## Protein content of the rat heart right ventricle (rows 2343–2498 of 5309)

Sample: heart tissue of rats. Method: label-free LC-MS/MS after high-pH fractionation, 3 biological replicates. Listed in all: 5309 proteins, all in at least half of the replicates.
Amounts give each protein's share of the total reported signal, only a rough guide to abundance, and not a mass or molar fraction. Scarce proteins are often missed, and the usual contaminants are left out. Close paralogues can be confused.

Snx1 (sorting nexin 1): 19 ppm; Srp54 (Signal recognition particle subunit SRP54): 19 ppm; Limd1 (LIM domain-containing protein 1): 19 ppm; C8a (complement component 8, alpha polypeptide): 19 ppm; Fars2 (Phenylalanine--tRNA ligase, mitochondrial): 19 ppm; Ntpcr (nucleoside-triphosphatase, cancer-related): 19 ppm; Lgals3 (Galectin-3): 19 ppm; Gna11 (guanine nucleotide binding protein, alpha 11): 19 ppm; Niban2 (Protein Niban 2): 19 ppm; Rbm20 (RNA-binding protein 20): 19 ppm; Osgep (tRNA N6-adenosine threonylcarbamoyltransferase): 19 ppm; Fadd (Fas (TNFRSF6)-associated via death domain): 19 ppm; Lrrc10 (leucine-rich repeat-containing 10): 19 ppm; Dnajc7 (DnaJ (Hsp40) homolog, subfamily C, member 7): 19 ppm.
Mtap (methylthioadenosine phosphorylase): 19 ppm; Bst2 (bone marrow stromal cell antigen 2): 19 ppm; Cecr5 (cat eye syndrome chromosome region, candidate 5): 19 ppm; Gak (cyclin G associated kinase): 19 ppm; Plek (Pleckstrin): 19 ppm; Arfgap2 (ADP-ribosylation factor GTPase-activating protein 2): 19 ppm; Asb2 (ankyrin repeat and SOCS box-containing 2): 19 ppm; Dera (deoxyribose-phosphate aldolase (putative)): 19 ppm; U2af1 (U2 small nuclear RNA auxiliary factor 1): 19 ppm; Gapvd1 (GTPase activating protein and VPS9 domains 1): 19 ppm; Fkbp5 (FK506 binding protein 5): 19 ppm; Swap70 (SWAP switching B-cell complex 70): 19 ppm; Arfgef1 (ADP-ribosylation factor guanine nucleotide-exchange factor 1(brefeldin A-inhibited)): 19 ppm; Alcam (activated leukocyte cell adhesion molecule): 19 ppm.
Aars2 (alanyl-tRNA synthetase 2, mitochondrial): 19 ppm; Mrpl55 (mitochondrial ribosomal protein L55): 19 ppm; Fam98a (family with sequence similarity 98, member A): 19 ppm; Pars2 (Probable proline--tRNA ligase, mitochondrial): 19 ppm; Tbc1d9b (TBC1 domain family, member 9B (with GRAM domain)): 19 ppm; Csnk2b (casein kinase 2, beta polypeptide): 19 ppm; Strn (striatin, calmodulin binding protein): 19 ppm; Ngly1 (Peptide-N(4)-(N-acetyl-beta-glucosaminyl)asparagine amidase): 19 ppm; Arfip1 (ADP-ribosylation factor interacting protein 1): 19 ppm; Arf4 (ADP-ribosylation factor 4): 19 ppm; Scrn3 (secernin 3): 19 ppm; Nol3 (nucleolar protein 3 (apoptosis repressor with CARD domain)): 19 ppm; Snrpb (Small nuclear ribonucleoprotein-associated protein B): 19 ppm; Synpo (synaptopodin): 19 ppm.
Dhrs7 (dehydrogenase/reductase (SDR family) member 7): 19 ppm; Rbbp4 (retinoblastoma binding protein 4): 19 ppm; Kctd12b (similar to potassium channel tetramerisation domain containing 12b): 19 ppm; Prkra (protein kinase, interferon inducible double stranded RNA dependent activator): 19 ppm; Mrpl57 (mitochondrial ribosomal protein 63): 19 ppm; Arpc5 (actin related protein 2/3 complex, subunit 5): 19 ppm; Abcf3 (ATP-binding cassette, subfamily F (GCN20), member 3): 19 ppm; Golga2 (Golgin subfamily A member 2): 19 ppm; Arhgef1 (Rho guanine nucleotide exchange factor (GEF) 1): 19 ppm; Ankfy1 (ankyrin repeat and FYVE domain containing 1): 19 ppm; Mms19 (MMS19-like (MET18 homolog, S. cerevisiae)): 19 ppm; Msrb2 (Methionine-R-sulfoxide reductase B2, mitochondrial): 19 ppm; Gcs1 (mannosyl-oligosaccharide glucosidase): 19 ppm; Camk1 (calcium/calmodulin-dependent protein kinase I): 18 ppm.
Use1 (unconventional SNARE in the ER 1 homolog (S. cerevisiae)): 18 ppm; Efl1 (elongation factor Tu GTP binding domain containing 1): 18 ppm; Atxn2l (ataxin 2-like): 18 ppm; Tmx1 (thioredoxin-related transmembrane protein 1): 18 ppm; Mob4 (MOB family member 4, phocein): 18 ppm; Cnp (2,3-cyclic nucleotide 3 phosphodiesterase): 18 ppm; Mrps26 (mitochondrial ribosomal protein S26): 18 ppm; Cpb2 (Carboxypeptidase B2): 18 ppm; ENSRNOG00000050436 (myosin light polypeptide 6-like): 18 ppm; Mgea5 (meningioma expressed antigen 5 (hyaluronidase)): 18 ppm; Ssr1 (signal sequence receptor, alpha): 18 ppm; Ankmy2 (ankyrin repeat and MYND domain containing 2): 18 ppm; Pi4ka (phosphatidylinositol 4-kinase, catalytic, alpha): 18 ppm; Ppp6c (protein phosphatase 6, catalytic subunit): 18 ppm.
Scrib (scribbled planar cell polarity protein): 18 ppm; ENSRNOG00000042170 (uncharacterized LOC102554700): 18 ppm; Mon2 (MON2 homolog (S. cerevisiae)): 18 ppm; Tbcd (tubulin folding cofactor D): 18 ppm; RGD1309534 (similar to RIKEN cDNA 4931406C07): 18 ppm; Cnot1 (CCR4-NOT transcription complex, subunit 1): 18 ppm; Puf60 (poly-U binding splicing factor 60): 18 ppm; Nisch (nischarin): 18 ppm; Sncg (synuclein, gamma): 18 ppm; Umps (uridine monophosphate synthetase): 18 ppm; Arrb1 (arrestin, beta 1): 18 ppm; Prex1 (phosphatidylinositol-3,4,5-trisphosphate-dependent Rac exchange factor 1): 18 ppm, detected in 2 of 3; Fkbp8 (FK506 binding protein 8): 18 ppm; Nherf1 (Na(+)/H(+) exchange regulatory cofactor NHE-RF1): 18 ppm.
Rabgap1 (RAB GTPase activating protein 1): 18 ppm; Polr2b (polymerase (RNA) II (DNA directed) polypeptide B): 18 ppm; Spg20 (spastic paraplegia 20 (Troyer syndrome)): 18 ppm; Nup93 (Nuclear pore complex protein Nup93): 18 ppm; ENSRNOG00000046546 (Uncharacterized protein): 18 ppm; Timm22 (Mitochondrial import inner membrane translocase subunit Tim22): 18 ppm; Abcf2 (ATP-binding cassette, subfamily F (GCN20), member 2): 18 ppm; Cmas (cytidine monophosphate N-acetylneuraminic acid synthetase): 18 ppm; Vcan (versican): 18 ppm; Mtx1 (Metaxin 1): 18 ppm; Stom (stomatin): 18 ppm; Mt-co1 (Cytochrome c oxidase subunit 1): 18 ppm; Col1a1 (Collagen alpha-1(I) chain): 18 ppm; Pdxp (pyridoxal (pyridoxine, vitamin B6) phosphatase): 18 ppm.
Dnajb6 (DnaJ homolog subfamily B member 6): 18 ppm; Col6a6 (collagen, type VI, alpha 6): 18 ppm; Lamp2 (Lysosome-associated membrane glycoprotein 2): 18 ppm; Pdlim4 (PDZ and LIM domain 4): 18 ppm; Ppp1r13l (protein phosphatase 1, regulatory subunit 13 like): 18 ppm; Rab5a (Rab5a, member RAS oncogene family-like 1): 18 ppm; Asl (argininosuccinate lyase): 18 ppm; Mpp6 (membrane protein, palmitoylated 6 (MAGUK p55 subfamily member 6)): 18 ppm; Acbd3 (acyl-CoA binding domain containing 3): 18 ppm; Atg7 (autophagy related 7): 18 ppm; Ndrg4 (NDRG family member 4): 18 ppm; Naa10 (N(alpha)-acetyltransferase 10, NatA catalytic subunit): 18 ppm; Myg1 (MYG1 exonuclease): 18 ppm; Chmp1a (charged multivesicular body protein 1A): 18 ppm.
Tmx3 (thioredoxin-related transmembrane protein 3): 17 ppm; Srpk3 (SRSF protein kinase 3): 17 ppm; Slc20a2 (Sodium-dependent phosphate transporter 2): 17 ppm; Ppbp (pro-platelet basic protein (chemokine (C-X-C motif) ligand 7)): 17 ppm; Enpp3 (ectonucleotide pyrophosphatase/phosphodiesterase 3): 17 ppm; Armc10 (Armadillo repeat-containing protein 10): 17 ppm; ENSRNOG00000045728 (hypothetical protein LOC100360726): 17 ppm; Dnajb11 (DnaJ (Hsp40) homolog, subfamily B, member 11): 17 ppm; Uba2 (ubiquitin-like modifier activating enzyme 2): 17 ppm; Efhd2 (EF-hand domain-containing protein D2): 17 ppm; Enah (enabled homolog (Drosophila)): 17 ppm; Coa7 (cytochrome c oxidase assembly factor 7): 17 ppm; Minpp1 (multiple inositol-polyphosphate phosphatase 1): 17 ppm; Galk2 (N-acetylgalactosamine kinase): 17 ppm.
Rab2b (RAB2B, member RAS oncogene family): 17 ppm; Trmt10c (tRNA methyltransferase 10 homolog C): 17 ppm; Sik3 (SIK family kinase 3): 17 ppm; Rgs6 (regulator of G-protein signaling 6): 17 ppm; Myom3 (myomesin 3): 17 ppm; Prkg1 (protein kinase, cGMP-dependent, type 1): 17 ppm; Xpo7 (exportin 7): 17 ppm; Trip11 (thyroid hormone receptor interactor 11): 17 ppm; Vars2 (valyl-tRNA synthetase 2, mitochondrial): 17 ppm; Cpd (carboxypeptidase D): 17 ppm; ENSRNOG00000047963 (Uncharacterized protein): 17 ppm; Nup155 (nucleoporin 155): 17 ppm; Nbas (neuroblastoma amplified sequence): 17 ppm; Cyth1 (Cytohesin-1): 17 ppm.
Uba5 (Ubiquitin-like modifier-activating enzyme 5): 17 ppm; Aldh3a1 (aldehyde dehydrogenase 3 family, member A1): 17 ppm; Nt5c3b (7-methylguanosine phosphate-specific 5'-nucleotidase): 17 ppm; S100a13 (S100 calcium binding protein A13): 17 ppm; Csnk1a1 (casein kinase 1, alpha 1): 17 ppm; Prkacb (cAMP-dependent protein kinase catalytic subunit beta): 17 ppm; Tapbp (TAP binding protein (tapasin)): 17 ppm; Pabpn1 (poly(A) binding protein, nuclear 1): 17 ppm; Agxt2l2 (alanine--glyoxylate aminotransferase 2-like 2-like): 17 ppm; Trappc6b (trafficking protein particle complex 6B): 17 ppm; Rab8a (RAB8A, member RAS oncogene family): 17 ppm; Rtn1 (reticulon 1): 17 ppm; Celf1 (CUGBP, Elav-like family member 1): 17 ppm; Optn (optineurin): 17 ppm.
Ablim1 (actin-binding LIM protein 1): 17 ppm; Rbm25l1 (RNA binding motif protein 25-like 1): 17 ppm.